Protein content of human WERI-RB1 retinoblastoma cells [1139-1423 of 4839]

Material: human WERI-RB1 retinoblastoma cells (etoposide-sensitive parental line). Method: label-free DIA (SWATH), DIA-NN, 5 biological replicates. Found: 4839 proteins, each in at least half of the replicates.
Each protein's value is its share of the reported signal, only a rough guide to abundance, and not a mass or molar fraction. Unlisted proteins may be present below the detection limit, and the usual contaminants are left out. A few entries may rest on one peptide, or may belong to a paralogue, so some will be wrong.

1139. RABIF, Guanine nucleotide exchange factor MSS4 [0.014%]
1140. DPYSL4, Dihydropyrimidinase-related protein 4 [0.014%]
1141. ALDH1B1, Aldehyde dehydrogenase X, mitochondrial [0.014%]
1142. VCL, Vinculin [0.014%]
1143. ASRGL1, Isoaspartyl peptidase/L-asparaginase [0.014%]
1144. PITRM1, Presequence protease, mitochondrial [0.014%]
1145. RYBP, RING1 and YY1-binding protein [0.014%]
1146. SNCG, Gamma-synuclein [0.014%]
1147. LAMP2, Lysosome-associated membrane glycoprotein 2 [0.014%]
1148. IRGQ, Immunity-related GTPase family Q protein [0.014%]
1149. LARP1, La-related protein 1 [0.014%]
1150. KLHL11, Kelch-like protein 11 [0.013%]
1151. NIPSNAP1, Protein NipSnap homolog 1 [0.013%]
1152. PDCD4, Programmed cell death protein 4 [0.013%]
1153. ACTR3, Actin-related protein 3 [0.013%]
1154. NDUFA7, NADH dehydrogenase [ubiquinone] 1 alpha subcomplex subunit 7 [0.013%]
1155. BAG2, BAG family molecular chaperone regulator 2 [0.013%]
1156. CCAR1, Cell division cycle and apoptosis regulator protein 1 [0.013%]
1157. GOT1, Aspartate aminotransferase, cytoplasmic [0.013%]
1158. AASDHPPT, L-aminoadipate-semialdehyde dehydrogenase-phosphopantetheinyl transferase [0.013%]
1159. CNN3/CNN2, Calponin-3 [0.013%]
1160. PGLS, 6-phosphogluconolactonase [0.013%]
1161. RALA, Ras-related protein Ral-A [0.013%]
1162. SLC1A5, Neutral amino acid transporter B(0) [0.013%]
1163. PSMA3, Proteasome subunit alpha type-3 [0.013%]
1164. CLTB, Clathrin light chain B [0.013%]
1165. GRSF1, G-rich sequence factor 1 [0.013%]
1166. MPHOSPH10, U3 small nucleolar ribonucleoprotein protein MPP10 [0.013%]
1167. CDC42EP4, Cdc42 effector protein 4 [0.013%]
1168. STXBP1, Syntaxin-binding protein 1 [0.013%]
1169. MACROD1, ADP-ribose glycohydrolase MACROD1 [0.013%]
1170. PRCP, Lysosomal Pro-X carboxypeptidase [0.013%]
1171. GSTM4/GSTM2/GSTM1, Glutathione S-transferase Mu 4 [0.013%]
1172. GSN, Gelsolin [0.013%]
1173. ADI1, Acireductone dioxygenase [0.013%]
1174. DNAJB1, DnaJ homolog subfamily B member 1 [0.013%]
1175. RARS1, Arginine--tRNA ligase, cytoplasmic [0.013%]
1176. TARS3/TARS1, Threonine--tRNA ligase 2, cytoplasmic [0.013%]
1177. DNAJA3, DnaJ homolog subfamily A member 3, mitochondrial [0.013%]
1178. FLNB, Filamin-B [0.013%]
1179. PAK2, Serine/threonine-protein kinase PAK 2 [0.013%]
1180. RPL36A/RPL36AL, Large ribosomal subunit protein eL42 [0.013%]
1181. EIF3G, Eukaryotic translation initiation factor 3 subunit G [0.013%]
1182. DFFA, DNA fragmentation factor subunit alpha [0.013%]
1183. DIS3, Exosome complex exonuclease RRP44 [0.013%]
1184. MFAP1, Microfibrillar-associated protein 1 [0.013%]
1185. SMARCA4/SMARCA2, SWI/SNF-related matrix-associated actin-dependent regulator of chromatin subfamily A member 4 [0.013%]
1186. SV2A, Synaptic vesicle glycoprotein 2A [0.013%]
1187. ZNF326, DBIRD complex subunit ZNF326 [0.013%]
1188. HEBP2, Heme-binding protein 2 [0.013%]
1189. THOC1, THO complex subunit 1 [0.013%]
1190. TUBAL3, Tubulin alpha chain-like 3 [0.013%]
1191. PRPF3, U4/U6 small nuclear ribonucleoprotein Prp3 [0.013%]
1192. IARS2, Isoleucine--tRNA ligase, mitochondrial [0.013%]
1193. SART1, U4/U6.U5 tri-snRNP-associated protein 1 [0.013%]
1194. CWC15, Spliceosome-associated protein CWC15 homolog [0.013%]
1195. SMC4, Structural maintenance of chromosomes protein 4 [0.013%]
1196. RNPEP, Aminopeptidase B [0.013%]
1197. ATAD3B/ATAD3A, ATPase family AAA domain-containing protein 3B [0.013%]
1198. NEFM, Neurofilament medium polypeptide [0.013%]
1199. CKAP4, Cytoskeleton-associated protein 4 [0.013%]
1200. CSRP2, Cysteine and glycine-rich protein 2 [0.013%]
1201. MYL1/MYL3, Myosin light chain 1/3, skeletal muscle isoform [0.013%]
1202. CCDC9, Coiled-coil domain-containing protein 9 [0.013%]
1203. ATP5MJ, ATP synthase F(0) complex subunit j, mitochondrial [0.013%]
1204. SS18, Protein SSXT [0.013%]
1205. UBE2S, Ubiquitin-conjugating enzyme E2 S [0.013%]
1206. OSBPL8, Oxysterol-binding protein-related protein 8 [0.013%]
1207. LIN7A/LIN7B/LIN7C, Protein lin-7 homolog A [0.013%]
1208. PPP2R5D, Serine/threonine-protein phosphatase 2A 56 kDa regulatory subunit delta isoform [0.013%]
1209. LSM6, U6 snRNA-associated Sm-like protein LSm6 [0.013%]
1210. SMS, Spermine synthase [0.013%]
1211. RBM4, RNA-binding protein 4 [0.013%]
1212. KPNA3, Importin subunit alpha-4 [0.013%]
1213. UGDH, UDP-glucose 6-dehydrogenase [0.013%]
1214. SMARCC2, SWI/SNF complex subunit SMARCC2 [0.013%]
1215. PPME1, Protein phosphatase methylesterase 1 [0.013%]
1216. PRPF6, Pre-mRNA-processing factor 6 [0.013%]
1217. VRK1, Serine/threonine-protein kinase VRK1 [0.013%]
1218. BZW2, eIF5-mimic protein 1 [0.013%]
1219. NES, Nestin [0.013%]
1220. WBP2, WW domain-binding protein 2 [0.013%]
1221. OXSR1, Serine/threonine-protein kinase OSR1 [0.013%]
1222. SCP2, Sterol carrier protein 2 [0.013%]
1223. RRP1B, Ribosomal RNA processing protein 1 homolog B [0.013%]
1224. ARF4, ADP-ribosylation factor 4 [0.012%]
1225. SF3B6, Splicing factor 3B subunit 6 [0.012%]
1226. FXR1, RNA-binding protein FXR1 [0.012%]
1227. NDUFS4, NADH dehydrogenase [ubiquinone] iron-sulfur protein 4, mitochondrial [0.012%]
1228. PDCD6, Programmed cell death protein 6 [0.012%]
1229. EPB41, Protein 4.1 [0.012%]
1230. SAP30BP, SAP30-binding protein [0.012%]
1231. EFHD2, EF-hand domain-containing protein D2 [0.012%]
1232. GET3, ATPase GET3 [0.012%]
1233. PSMD12, 26S proteasome non-ATPase regulatory subunit 12 [0.012%]
1234. GNAS, Guanine nucleotide-binding protein G(s) subunit alpha isoforms XLas [0.012%]
1235. HGS, Hepatocyte growth factor-regulated tyrosine kinase substrate [0.012%]
1236. PRKACG/PRKACA/PRKACB, cAMP-dependent protein kinase catalytic subunit gamma [0.012%]
1237. PTGR1, Prostaglandin reductase 1 [0.012%]
1238. CD2BP2, CD2 antigen cytoplasmic tail-binding protein 2 [0.012%]
1239. PSMD6, 26S proteasome non-ATPase regulatory subunit 6 [0.012%]
1240. IDH3A, Isocitrate dehydrogenase [NAD] subunit alpha, mitochondrial [0.012%]
1241. DNAJB11, DnaJ homolog subfamily B member 11 [0.012%]
1242. DNM1L, Dynamin-1-like protein [0.012%]
1243. SMARCE1, SWI/SNF-related matrix-associated actin-dependent regulator of chromatin subfamily E member 1 [0.012%]
1244. RNH1, Ribonuclease inhibitor [0.012%]
1245. PPIL1, Peptidyl-prolyl cis-trans isomerase-like 1 [0.012%]
1246. UBA1, Ubiquitin-like modifier-activating enzyme 1 [0.012%]
1247. CKS1B, Cyclin-dependent kinases regulatory subunit 1 [0.012%]
1248. ARCN1, Coatomer subunit delta [0.012%]
1249. STAM, Signal transducing adapter molecule 1 [0.012%]
1250. PYGB, Glycogen phosphorylase, brain form [0.012%]
1251. LSM2, U6 snRNA-associated Sm-like protein LSm2 [0.012%]
1252. COPA, Coatomer subunit alpha [0.012%]
1253. ATP5F1E/ATP5F1EP2, ATP synthase F(1) complex subunit epsilon, mitochondrial [0.012%]
1254. GALK1, Galactokinase [0.012%]
1255. UBXN1, UBX domain-containing protein 1 [0.012%]
1256. C11orf54, Ester hydrolase C11orf54 [0.012%]
1257. GNG12, Guanine nucleotide-binding protein G(I)/G(S)/G(O) subunit gamma-12 [0.012%]
1258. PYGL/PYGB/PYGM, Glycogen phosphorylase, liver form [0.012%]
1259. ENO3, Beta-enolase [0.012%]
1260. DNAJC3, DnaJ homolog subfamily C member 3 [0.012%]
1261. FARSB, Phenylalanine--tRNA ligase beta subunit [0.012%]
1262. SEC22B, Vesicle-trafficking protein SEC22b [0.012%]
1263. MEA1, Male-enhanced antigen 1 [0.012%]
1264. RANBP2, E3 SUMO-protein ligase RanBP2 [0.012%]
1265. DNAJB4, DnaJ homolog subfamily B member 4 [0.012%]
1266. HPCAL1, Hippocalcin-like protein 1 [0.012%]
1267. NUCB1, Nucleobindin-1 [0.012%]
1268. CBR1, Carbonyl reductase [NADPH] 1 [0.012%]
1269. RBM12, RNA-binding protein 12 [0.012%]
1270. METAP1, Methionine aminopeptidase 1 [0.012%]
1271. ANXA11, Annexin A11 [0.012%]
1272. CHCHD3, MICOS complex subunit MIC19 [0.012%]
1273. NOL7, U3 small nucleolar RNA-associated protein NOL7 [0.012%]
1274. FSD1L, FSD1-like protein [0.012%]
1275. AP1B1/AP2B1, AP-1 complex subunit beta-1 [0.012%]
1276. RBM17, Splicing factor 45 [0.012%]
1277. LDAH, Lipid droplet-associated hydrolase [0.012%]
1278. IWS1, Protein IWS1 homolog [0.012%]
1279. RFC2, Replication factor C subunit 2 [0.012%]
1280. SLC39A10, Zinc transporter ZIP10 [0.012%]
1281. LRRFIP2, Leucine-rich repeat flightless-interacting protein 2 [0.012%]
1282. ACTR1B/ACTR1A, Beta-centractin [0.012%]
1283. TMEM97, Sigma intracellular receptor 2 [0.012%]
1284. CAMK2B/CAMK2A/CAMK2D, Calcium/calmodulin-dependent protein kinase type II subunit beta [0.012%]
1285. CNP, 2',3'-cyclic-nucleotide 3'-phosphodiesterase [0.012%]
1286. HACD3, Very-long-chain (3R)-3-hydroxyacyl-CoA dehydratase 3 [0.012%]
1287. COIL, Coilin [0.012%]
1288. DYNC1I2, Cytoplasmic dynein 1 intermediate chain 2 [0.012%]
1289. NDUFAF2, NADH dehydrogenase [ubiquinone] 1 alpha subcomplex assembly factor 2 [0.012%]
1290. DDX21, Nucleolar RNA helicase 2 [0.012%]
1291. THYN1, Thymocyte nuclear protein 1 [0.012%]
1292. SNAP25, Synaptosomal-associated protein 25 [0.012%]
1293. DHFR, Dihydrofolate reductase [0.012%]
1294. PGM2, Phosphopentomutase [0.012%]
1295. PFDN5, Prefoldin subunit 5 [0.012%]
1296. GGH, Gamma-glutamyl hydrolase [0.012%]
1297. RAD50, DNA repair protein RAD50 [0.012%]
1298. SDC1, Syndecan-1 [0.012%]
1299. SNX3, Sorting nexin-3 [0.012%]
1300. PLCH1, 1-phosphatidylinositol 4,5-bisphosphate phosphodiesterase eta-1 [0.012%]
1301. RPE, Ribulose-phosphate 3-epimerase [0.012%]
1302. NCAPH, Condensin complex subunit 2 [0.012%]
1303. PFKL, ATP-dependent 6-phosphofructokinase, liver type [0.012%]
1304. PRKRA, Interferon-inducible double-stranded RNA-dependent protein kinase activator A [0.012%]
1305. NDUFS2, NADH dehydrogenase [ubiquinone] iron-sulfur protein 2, mitochondrial [0.012%]
1306. CCDC12, Coiled-coil domain-containing protein 12 [0.012%]
1307. VPS35, Vacuolar protein sorting-associated protein 35 [0.012%]
1308. SDHA, Succinate dehydrogenase [ubiquinone] flavoprotein subunit, mitochondrial [0.011%]
1309. LETM1, Mitochondrial proton/calcium exchanger protein [0.011%]
1310. EDC4, Enhancer of mRNA-decapping protein 4 [0.011%]
1311. HMGB1P1/HMGB2/HMGB1, High mobility group protein B1-like 1 [0.011%]
1312. PPM1E, Protein phosphatase 1E [0.011%]
1313. EIF4G3/EIF4G1, Eukaryotic translation initiation factor 4 gamma 3 [0.011%]
1314. CHMP2A, Charged multivesicular body protein 2a [0.011%]
1315. BID, BH3-interacting domain death agonist [0.011%]
1316. SMN1, Survival motor neuron protein [0.011%]
1317. ATP6V0D1, V-type proton ATPase subunit d 1 [0.011%]
1318. XPNPEP1, Xaa-Pro aminopeptidase 1 [0.011%]
1319. CYB5A, Cytochrome b5 [0.011%]
1320. SAR1A, Small COPII coat GTPase SAR1A [0.011%]
1321. HMG20A, High mobility group protein 20A [0.011%]
1322. MKI67, Proliferation marker protein Ki-67 [0.011%]
1323. NUP98, Nuclear pore complex protein Nup98-Nup96 [0.011%]
1324. OTUB1, Ubiquitin thioesterase OTUB1 [0.011%]
1325. TLE2/TLE1/TLE4/…, Transducin-like enhancer protein 2 [0.011%]
1326. ADK, Adenosine kinase [0.011%]
1327. PRPF31, U4/U6 small nuclear ribonucleoprotein Prp31 [0.011%]
1328. PSMB5, Proteasome subunit beta type-5 [0.011%]
1329. ESD, S-formylglutathione hydrolase [0.011%]
1330. MYCBP, c-Myc-binding protein [0.011%]
1331. MTDH, Protein LYRIC [0.011%]
1332. CLINT1, Clathrin interactor 1 [0.011%]
1333. PRRC2C, Protein PRRC2C [0.011%]
1334. RSL1D1, Ribosomal L1 domain-containing protein 1 [0.011%]
1335. MRPL17, Large ribosomal subunit protein bL17m [0.011%]
1336. RECQL, ATP-dependent DNA helicase Q1 [0.011%]
1337. BRD2/BRD3/BRD4, Bromodomain-containing protein 2 [0.011%]
1338. TRMT112, Multifunctional methyltransferase subunit TRM112-like protein [0.011%]
1339. ABCE1, ATP-binding cassette sub-family E member 1 [0.011%]
1340. CNPY3, Protein canopy homolog 3 [0.011%]
1341. VARS1, Valine--tRNA ligase [0.011%]
1342. SNRNP40, U5 small nuclear ribonucleoprotein 40 kDa protein [0.011%]
1343. IMPA1, Inositol monophosphatase 1 [0.011%]
1344. DNPH1, 5-hydroxymethyl-dUMP N-hydrolase [0.011%]
1345. ZC3H11B/ZC3H11A, Zinc finger CCCH domain-containing protein 11B [0.011%]
1346. EIF3D, Eukaryotic translation initiation factor 3 subunit D [0.011%]
1347. HAT1, Histone acetyltransferase type B catalytic subunit [0.011%]
1348. PURA, Transcriptional activator protein Pur-alpha [0.011%]
1349. USO1, General vesicular transport factor p115 [0.011%]
1350. PCYOX1, Prenylcysteine oxidase 1 [0.011%]
1351. PPP1R9B/PPP1R9A, Neurabin-2 [0.011%]
1352. CYCS, Cytochrome c [0.011%]
1353. SSR4, Translocon-associated protein subunit delta [0.011%]
1354. DCTN1, Dynactin subunit 1 [0.011%]
1355. PRKAR2A, cAMP-dependent protein kinase type II-alpha regulatory subunit [0.011%]
1356. WDR18, WD repeat-containing protein 18 [0.011%]
1357. GAA, Lysosomal alpha-glucosidase [0.011%]
1358. XRCC1, DNA repair protein XRCC1 [0.011%]
1359. PCCB, Propionyl-CoA carboxylase beta chain, mitochondrial [0.011%]
1360. TIMM13, Mitochondrial import inner membrane translocase subunit Tim13 [0.011%]
1361. IRF2BP2/IRF2BP1/IRF2BPL, Interferon regulatory factor 2-binding protein 2 [0.011%]
1362. UHRF1, E3 ubiquitin-protein ligase UHRF1 [0.011%]
1363. HDAC1, Histone deacetylase 1 [0.011%]
1364. TARS2, Threonine--tRNA ligase, mitochondrial [0.011%]
1365. CELF3, CUGBP Elav-like family member 3 [0.011%]
1366. UBA3, NEDD8-activating enzyme E1 catalytic subunit [0.011%]
1367. ACACA, Acetyl-CoA carboxylase 1 [0.011%]
1368. TRA2A, Transformer-2 protein homolog alpha [0.011%]
1369. CPSF3, Cleavage and polyadenylation specificity factor subunit 3 [0.011%]
1370. PSME2, Proteasome activator complex subunit 2 [0.011%]
1371. SCAMP3, Secretory carrier-associated membrane protein 3 [0.011%]
1372. SH3BGRL, Adapter SH3BGRL [0.011%]
1373. TMED10, Transmembrane emp24 domain-containing protein 10 [0.011%]
1374. DDAH1, N(G),N(G)-dimethylarginine dimethylaminohydrolase 1 [0.011%]
1375. UPF3B, Regulator of nonsense transcripts 3B [0.011%]
1376. CGGBP1, CGG triplet repeat-binding protein 1 [0.011%]
1377. AIMP2, Aminoacyl tRNA synthase complex-interacting multifunctional protein 2 [0.011%]
1378. COPB2, Coatomer subunit beta' [0.011%]
1379. RPL38, Large ribosomal subunit protein eL38 [0.011%]
1380. PPIE, Peptidyl-prolyl cis-trans isomerase E [0.011%]
1381. PPP1R7, Protein phosphatase 1 regulatory subunit 7 [0.011%]
1382. NDUFA10, NADH dehydrogenase [ubiquinone] 1 alpha subcomplex subunit 10, mitochondrial [0.011%]
1383. C12orf57, Protein C10 [0.011%]
1384. NUP88, Nuclear pore complex protein Nup88 [0.011%]
1385. CYB5B, Cytochrome b5 type B [0.011%]
1386. SEPHS1, Selenide, water dikinase 1 [0.011%]
1387. PAF1, RNA polymerase II-associated factor 1 homolog [0.011%]
1388. FAM98B, Protein FAM98B [0.011%]
1389. ENAH, Protein enabled homolog [0.011%]
1390. NXN, Nucleoredoxin [0.011%]
1391. CALD1, Caldesmon [0.011%]
1392. NDUFV3, NADH dehydrogenase [ubiquinone] flavoprotein 3, mitochondrial [0.011%]
1393. CDK11A/CDK11B, Cyclin-dependent kinase 11A [0.011%]
1394. POLE3, DNA polymerase epsilon subunit 3 [0.011%]
1395. PSMD3, 26S proteasome non-ATPase regulatory subunit 3 [0.011%]
1396. BCKDHA, 2-oxoisovalerate dehydrogenase subunit alpha, mitochondrial [0.011%]
1397. CLPP, ATP-dependent Clp protease proteolytic subunit, mitochondrial [0.01%]
1398. ASAH1, Acid ceramidase [0.01%]
1399. RCC1, Regulator of chromosome condensation [0.01%]
1400. MESD, LRP chaperone MESD [0.01%]
1401. RRP15, RRP15-like protein [0.01%]
1402. SBDS, Ribosome maturation protein SBDS [0.01%]
1403. DNMT1, DNA (cytosine-5)-methyltransferase 1 [0.01%]
1404. BUD31, Protein BUD31 homolog [0.01%]
1405. INTS7, Integrator complex subunit 7 [0.01%]
1406. TUBB4A, Tubulin beta-4A chain [0.01%]
1407. TIMM44, Mitochondrial import inner membrane translocase subunit TIM44 [0.01%]
1408. PDCD6IP, Programmed cell death 6-interacting protein [0.01%]
1409. SARS2, Serine--tRNA ligase, mitochondrial [0.01%]
1410. ZPR1, Zinc finger protein ZPR1 [0.01%]
1411. RPRD1A, Regulation of nuclear pre-mRNA domain-containing protein 1A [0.01%]
1412. CPLX2, Complexin-2 [0.01%]
1413. HTATSF1, 17S U2 SnRNP complex component HTATSF1 [0.01%]
1414. CCDC6, Coiled-coil domain-containing protein 6 [0.01%]
1415. PRMT5, Protein arginine N-methyltransferase 5 [0.01%]
1416. ABCF1, ATP-binding cassette sub-family F member 1 [0.01%]
1417. APRT, Adenine phosphoribosyltransferase [0.01%]
1418. CPD, Carboxypeptidase D [0.01%]
1419. RAP1GDS1, Rap1 GTPase-GDP dissociation stimulator 1 [0.01%]
1420. EBNA1BP2, Probable rRNA-processing protein EBP2 [0.01%]
1421. ALDOC, Fructose-bisphosphate aldolase C [0.01%]
1422. GBA1, Lysosomal acid glucosylceramidase [0.01%]
1423. NDUFV1, NADH dehydrogenase [ubiquinone] flavoprotein 1, mitochondrial [0.01%]